Homo sapiens GNA13 – Guanine nucleotide-binding protein subunit alpha-13 (entries 1 to 249 of 999)

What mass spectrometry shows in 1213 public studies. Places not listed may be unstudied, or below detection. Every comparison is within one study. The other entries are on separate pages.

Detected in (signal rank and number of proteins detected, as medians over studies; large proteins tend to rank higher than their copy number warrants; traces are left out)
anus	rank 62 of 2600 (1 study)
motor cortex	rank 77 of 3000 (1 study)
LGG275 astrocytoma cells	rank 100 of 5300 (1 study)
cardiac fibroblasts	rank 92 of 3900 (1 study)
cortical plate	rank 75 of 2600 (1 study)
temporal lobe	rank 93 of 3800 (1 study)
placenta	rank 91 of 2500 (1 study)
ventricular zone	rank 100 of 2600 (1 study)
SK-MEL-2 cells	rank 180 of 6600 (1 study)
pheochromocytoma cells	rank 140 of 3600 (1 study)
differentiated neurons	rank 150 of 3200 (1 study)
occipital cortex	rank 190 of 3800 (1 study)
parietal cortex	rank 190 of 3700 (1 study)
trigeminal ganglion	rank 160 of 2300 (1 study)
iPSC-derived cardiomyocyte differentiation culture	rank 230 of 4400 (1 study)
neuroepithelial stem cells	rank 210 of 3200 (1 study)
JHOC-5 cells	rank 320 of 6900 (2 studies, 240 to 390)
ReN-derived astrocytes	rank 190 of 2300 (1 study)
HEL cells	rank 320 of 5500 (1 study)
appendix	rank 200 of 2000 (1 study)
coronary artery endothelial cells	rank 320 of 4700 (3 studies, 100 to 1200)
medulla oblongata	rank 280 of 2900 (1 study)
proximal tubular epithelial cells	rank 480 of 6400 (1 study)
MNT-1 cells	rank 470 of 5800 (2 studies, 190 to 740)
iPSC-derived macrophages	rank 430 of 4500 (4 studies, 32 to 760)
Burkitt lymphoma tumor	rank 440 of 4900 (1 study)
brain	rank 420 of 4300 (6 studies, 97 to 830)
iPSC-derived dopaminergic neurons	rank 610 of 8800 (1 study)
Merkel cell carcinoma xenograft tumor (Homo sapiens with Mus musculus)	rank 690 of 11000 (1 study)
LP-1 cells	rank 600 of 8100 (1 study)
temporal artery	rank 440 of 4200 (1 study)
OPM-2 cells	rank 610 of 8100 (1 study)
IGROV1 cells	rank 510 of 5200 (1 study)
adrenal gland	rank 580 of 6300 (3 studies, 230 to 700)
intestine	rank 370 of 2600 (1 study)
platelets	rank 410 of 3100 (7 studies, 160 to 610)
medulloblastoma tumor	rank 680 of 8300 (1 study)
occipital artery	rank 500 of 4200 (1 study)
entorhinal cortex	rank 540 of 4800 (1 study)
HCCLM3 cells	rank 620 of 5800 (1 study)
CA1 region of hippocampus	rank 640 of 5300 (1 study)
MEL202 R625G-DEG cells	rank 780 of 7900 (1 study)
craniopharyngioma	rank 530 of 3600 (1 study)
cultured adipocytes	rank 700 of 6000 (1 study)
EGI-1 cells	rank 700 of 5800 (1 study)
retinal pigment epithelium	rank 790 of 7100 (1 study)
retina	rank 620 of 4100 (2 studies, 280 to 960)
brainstem	rank 620 of 4000 (1 study)
peripheral blood mononuclear cells	rank 750 of 5900 (5 studies, 520 to 1000)
HFE145 cells	rank 480 of 2400 (1 study)
hTERT-BJ-5ta fibroblasts	rank 480 of 2300 (1 study)
mature monocyte-derived dendritic cells (Homo sapiens with human herpesvirus 2)	rank 620 of 3800 (1 study)
monocyte-derived mature dendritic cells (Homo sapiens with Human alphaherpesvirus 2)	rank 630 of 3900 (1 study)
LX-2 cells	rank 880 of 7300 (2 studies, 340 to 1400)
monocyte-derived mature dendritic cells	rank 650 of 3900 (1 study)
BT12 cells	rank 510 of 2400 (1 study)
blood platelets	rank 530 of 2600 (4 studies, 350 to 1000)
blood neutrophils	rank 630 of 3500 (10 studies, middle half 300 to 930)
urinary bladder	rank 590 of 3100 (2 studies, 110 to 1100)
nasal epithelium ALI culture (Homo sapiens with Severe acute respiratory syndrome coronavirus 2)	rank 710 of 4300 (1 study)
MCF7 and T47D cells	rank 940 of 7400 (1 study)
cervical squamous cell carcinoma cells	rank 870 of 6300 (1 study)
blastocyst	rank 830 of 5800 (1 study)
adipose tissue mast cells	rank 600 of 3000 (1 study)
perirhinal cortex	rank 780 of 4900 (1 study)
nasal epithelium ALI culture	rank 730 of 4300 (1 study)
A549 cells (Homo sapiens with Simian adenovirus Y25 with Severe acute respiratory syndrome coronavirus 2)	rank 900 of 6400 (1 study)
kidney tubular epithelial cells	rank 1100 of 9200 (1 study)
high-grade glioma	rank 690 of 3500 (2 studies, 630 to 750)
rectal cancer	rank 740 of 4000 (1 study)
mature monocyte-derived dendritic cells	rank 730 of 3800 (1 study)
iris	rank 630 of 2800 (1 study)
Ewing sarcoma cells	rank 1000 of 7300 (1 study)
olfactory bulb	rank 670 of 3000 (2 studies)
CaOV3 cells	rank 860 of 5000 (1 study)
hCMEC/D3 cells	rank 910 of 5500 (2 studies, 570 to 1200)
thrombus	rank 520 of 1800 (2 studies, 260 to 770)
ES-2 cells	rank 860 of 4800 (1 study)
UMRC-2 cells	rank 610 of 2400 (1 study)
medulloblastoma	rank 1100 of 7700 (2 studies, 660 to 1500)
B cells	rank 670 of 2900 (3 studies, 620 to 700)
monocyte-derived mature dendritic cells (Homo sapiens with Human alphaherpesvirus 1)	rank 790 of 3900 (1 study)
NIH:OVCAR-3 cells	rank 890 of 4900 (1 study)
skin tumor	rank 1000 of 6500 (1 study)
anterior lens capsule	rank 940 of 5500 (1 study)
naive B cells	rank 730 of 3300 (2 studies, 480 to 980)
trophectoderm-like cells	rank 1200 of 8600 (1 study)
substantia nigra	rank 730 of 3200 (4 studies, 100 to 1700)
NB1 cells	rank 1200 of 8300 (2 studies, 860 to 1500)
sputum	rank 650 of 2600 (1 study)
lung microvascular endothelial cells	rank 870 of 4600 (1 study)
nasal mucosa	rank 820 of 4000 (1 study)
synovial membrane	rank 1100 of 7000 (1 study)
bile duct	rank 680 of 2800 (2 studies, 270 to 1100)
hippocampus	rank 840 of 4100 (4 studies, 660 to 1100)
bronchoalveolar lavage fluid	rank 880 of 4600 (1 study)
tonsil	rank 920 of 5000 (1 study)
OCI-Ly1 cells	rank 1200 of 7900 (1 study)
iPSC-derived endothelial cells	rank 1100 of 6700 (1 study)
frontal cortex	rank 820 of 3900 (4 studies, 110 to 2600)
temporal cortex	rank 910 of 4800 (2 studies, 820 to 1000)
cardiac organoids	rank 1100 of 6600 (1 study)
glioblastoma tumor	rank 740 of 3100 (1 study)
microglia	rank 1100 of 7200 (1 study)
iPSC-derived retinal pigment epithelium	rank 1200 of 7600 (1 study)
OVSAHO cells	rank 940 of 5000 (1 study)
white matter	rank 590 of 2000 (4 studies, 160 to 790)
patient-derived tumoroids	rank 1100 of 6600 (1 study)
intermediate monocytes	rank 880 of 4100 (1 study)
skin mast cells	rank 740 of 2900 (1 study)
iPSC-derived astrocytes	rank 1100 of 6800 (4 studies, 800 to 2100)
iPSC-derived neuronal cells	rank 1200 of 7600 (1 study)
THP-1 macrophages (Homo sapiens with Vaccinia virus)	rank 1200 of 7200 (1 study)
MCF7-TR cells	rank 770 of 3100 (1 study)
EBC-1 cells	rank 1200 of 7100 (1 study)
astrocytes	rank 950 of 4800 (2 studies, 310 to 1600)
neutrophils	rank 770 of 3100 (4 studies, 590 to 840)
SNU-387 cells	rank 1100 of 6300 (2 studies, 290 to 2000)
iPSC-derived neural cells	rank 1300 of 8300 (1 study)
HBLAK cells	rank 700 of 2400 (1 study)
endometrium	rank 890 of 4000 (1 study)
N/TERT-1 keratinocytes	rank 1200 of 6900 (1 study)
SaOS-2 cells	rank 1100 of 5400 (2 studies, 800 to 1300)
mature monocyte-derived dendritic cells (Homo sapiens with human herpesvirus 1)	rank 890 of 3800 (1 study)
brain organoids (Homo sapiens with Oropouche virus)	rank 1100 of 5200 (1 study)
dermal microvascular endothelial cells	rank 1200 of 6700 (2 studies, 850 to 1600)
glioblastoma cells	rank 1000 of 4800 (6 studies, 500 to 2500)
brain microvascular endothelial cells	rank 1000 of 4900 (5 studies, 630 to 2600)
CD4+CCR6+ T cells	rank 1100 of 5000 (1 study)
intestinal organoid monolayers (Homo sapiens with microbial community)	rank 1200 of 6300 (1 study)
iPSC-derived neurons	rank 1300 of 6800 (6 studies, 890 to 2800)
H4 cells	rank 1100 of 5100 (1 study)
monocyte-derived macrophages	rank 960 of 3900 (10 studies, middle half 510 to 1300)
pleura	rank 1100 of 5500 (1 study)
dentate gyrus	rank 1100 of 4900 (1 study)
tumor pericytes	rank 1200 of 5600 (1 study)
uterosacral ligament	rank 460 of 870 (1 study)
pancreatic cancer cells	rank 1200 of 6300 (3 studies, 130 to 3200)
KURAMOCHI cells	rank 1100 of 5100 (1 study)
CD8+ CAR-T cells	rank 1300 of 6400 (1 study)
SK-MEL-28 cells	rank 1600 of 11000 (1 study)
induced hepatocytes	rank 1200 of 5900 (1 study)
blood	rank 930 of 3400 (1 study)
hepatic stellate cells	rank 1300 of 6400 (1 study)
MEG-01 cells	rank 1400 of 7300 (2 studies, 640 to 2100)
SK-N-BE(2) cells (Homo sapiens with Human alphaherpesvirus 3)	rank 1200 of 5600 (1 study)
prefrontal cortex	rank 1500 of 8500 (1 study)
thoracic aorta	rank 1300 of 6800 (1 study)
glioblastoma stem cells	rank 870 of 2900 (2 studies, 670 to 1100)
hepatocyte-like cells	rank 930 of 3300 (1 study)
mitral valve	rank 890 of 3000 (1 study)
HMC3 cells	rank 1500 of 8100 (2 studies, 1100 to 1900)
subcutaneous adipose tissue	rank 1000 of 3900 (3 studies, 440 to 1900)
HEK293 Flp-In cells	rank 1500 of 8400 (1 study)
hippocampal graft (Homo sapiens with Mus musculus)	rank 1500 of 7600 (1 study)
451Lu cells	rank 1100 of 4000 (1 study)
prostate	rank 1200 of 4700 (2 studies, 220 to 2100)
RPMI-8226 cells	rank 1300 of 6200 (2 studies, 270 to 2400)
macrophages	rank 1000 of 3600 (2 studies, 650 to 1400)
valve interstitial cells	rank 1500 of 7600 (1 study)
iPSC-derived microglia	rank 1200 of 4800 (4 studies, 1100 to 1500)
cerebellum	rank 1000 of 3700 (5 studies, 240 to 1300)
glioma stem cells	rank 1400 of 7000 (3 studies, 1300 to 1700)
liver metastasis	rank 1400 of 7000 (1 study)
U-87 MG cells	rank 1500 of 7400 (3 studies, 1400 to 2400)
meninges	rank 970 of 3100 (1 study)
CHP-212 cells	rank 760 of 1900 (1 study)
ARPE-19 cells	rank 1400 of 6600 (2 studies, 1100 to 1800)
cancer-associated fibroblasts	rank 1400 of 6700 (2 studies, 1200 to 1600)
NALM-6 cells	rank 1600 of 8100 (1 study)
liver sinusoidal endothelial cells	rank 1500 of 6800 (1 study)
NCI-H660 cells	rank 1700 of 9500 (1 study)
H441 cells	rank 1600 of 7600 (3 studies, 1100 to 2300)
premotor cortex	rank 1100 of 3700 (1 study)
A549 cells (Homo sapiens with Human adenovirus C serotype 5)	rank 1300 of 5600 (1 study)
pancreatic tumor	rank 1600 of 7600 (3 studies, 1600 to 3300)
TEX cells	rank 1500 of 6800 (1 study)
breast tumor	rank 1200 of 4400 (6 studies, 1000 to 2100)
CD4+ CAR-T cells	rank 1300 of 5100 (1 study)
synovial fibroblasts	rank 1400 of 6000 (1 study)
endothelial cells	rank 1200 of 4300 (1 study)
MCF-7 cells	rank 1300 of 4600 (30 studies, middle half 1000 to 1700)
induced pluripotent stem cells	rank 1600 of 7700 (15 studies, middle half 1300 to 2200)
ovarian carcinoma	rank 1200 of 4400 (1 study)
kidney tubulointerstitium	rank 1600 of 6800 (1 study)
A-498 cells	rank 1400 of 5300 (2 studies, 1300 to 1500)
cerebral cortex	rank 1400 of 5500 (5 studies, 760 to 1600)
cholangiocytes	rank 1600 of 7500 (1 study)
MO3.13 cells	rank 740 of 1500 (2 studies, 540 to 940)
1BR3-hTERT cells	rank 1600 of 7400 (1 study)
induced neurons	rank 1500 of 6400 (5 studies, 96 to 3400)
telencephalic organoids	rank 1500 of 5900 (1 study)
cortical organoids	rank 1300 of 4900 (4 studies, 970 to 1400)
TT cells	rank 1700 of 8100 (1 study)
OECM-1 cells	rank 1600 of 6700 (1 study)
epidermal keratinocytes	rank 1100 of 3400 (2 studies, 1100 to 1200)
breast	rank 1300 of 4200 (4 studies, 120 to 1600)
D283 Med cells	rank 1900 of 9600 (1 study)
CHLA-266 cells	rank 1000 of 2700 (1 study)
mesangial cells	rank 1600 of 6800 (1 study)
differentiated neural progenitor cells	rank 1500 of 5900 (1 study)
PEO1 cells	rank 1600 of 6300 (1 study)
kidney tubules	rank 1400 of 5000 (1 study)
CD4+ T cells	rank 1400 of 5200 (4 studies, 1200 to 1700)
OV231 cells	rank 1700 of 7200 (1 study)
placental villi	rank 1100 of 3200 (1 study)
visceral adipose tissue	rank 960 of 2400 (2 studies, 560 to 1400)
iPSC-derived cortical neurons	rank 1500 of 5500 (2 studies, 740 to 2200)
Caco-2 cells (Homo sapiens with Severe acute respiratory syndrome coronavirus 2)	rank 1500 of 5900 (2 studies, 440 to 2600)
LS174T cells	rank 1500 of 6000 (1 study)
SNU-423 cells	rank 1600 of 6600 (1 study)
chronic lymphocytic leukemia cells	rank 1200 of 3800 (3 studies, 1100 to 1300)
VL-17A cells	rank 1600 of 6100 (1 study)
cultured cancer cells	rank 1900 of 8300 (1 study)
endothelial colony forming cells	rank 1900 of 8300 (1 study)
reticulocytes	rank 700 of 1200 (1 study)
SH-SY5Y cells	rank 1800 of 7300 (14 studies, middle half 1400 to 2000)
UPMD2 cells	rank 1200 of 3200 (1 study)
MDA-MB-231-LM2 cells	rank 1500 of 5600 (1 study)
astrocytes (Homo sapiens with Human immunodeficiency virus 1 with Severe acute respiratory syndrome coronavirus 2)	rank 1500 of 5600 (1 study)
SK-OV-3 cells	rank 1400 of 4800 (3 studies, 550 to 2000)
decidua	rank 890 of 1900 (1 study)
ovarian tumor	rank 1800 of 7300 (3 studies, 210 to 1800)
ERα-CALUX cells	rank 1400 of 4700 (1 study)
GAMG cells	rank 1700 of 7000 (2 studies, 1400 to 2000)
HFFF2 cells (Homo sapiens with Human betaherpesvirus 5)	rank 1700 of 6800 (1 study)
A549-hACE2 cells	rank 1700 of 6700 (1 study)
A549-hACE2 cells (Homo sapiens with Severe acute respiratory syndrome coronavirus 2)	rank 1700 of 6700 (1 study)
BT-474 cells	rank 1600 of 5800 (4 studies, 620 to 2900)
brown adipocytes	rank 1200 of 3100 (1 study)
kidney	rank 1200 of 3600 (6 studies, 920 to 1900)
K029A cells	rank 1700 of 6600 (1 study)
RCC4 cells	rank 1700 of 6300 (1 study)
LS180 cells	rank 2200 of 11000 (1 study)
Huh7 cells	rank 1800 of 7200 (11 studies, middle half 1500 to 2200)
A673 cells	rank 1600 of 5900 (2 studies, 1600 to 1700)
SK-MEL-239 cells	rank 1400 of 4700 (1 study)
iPSC-derived astrocytes (Homo sapiens with JC polyomavirus)	rank 1800 of 7600 (1 study)
oral squamous cell carcinoma	rank 1400 of 4600 (1 study)
fibroblasts (Homo sapiens with Human betaherpesvirus 5)	rank 1800 of 6900 (1 study)
pancreatic stroma	rank 1600 of 5300 (1 study)
memory T cells	rank 1600 of 5500 (1 study)
melanoma	rank 1800 of 7300 (3 studies, 1400 to 1900)
AML cells	rank 1600 of 5800 (4 studies, 1400 to 2100)
NUGC-4 cells	rank 1000 of 2300 (1 study)
hepatic progenitor cells	rank 1200 of 3400 (1 study)
OMM2.3 cells	rank 1200 of 3300 (1 study)
bone marrow stromal stem cells	rank 1300 of 3700 (1 study)
KCNR cells	rank 2000 of 8700 (1 study)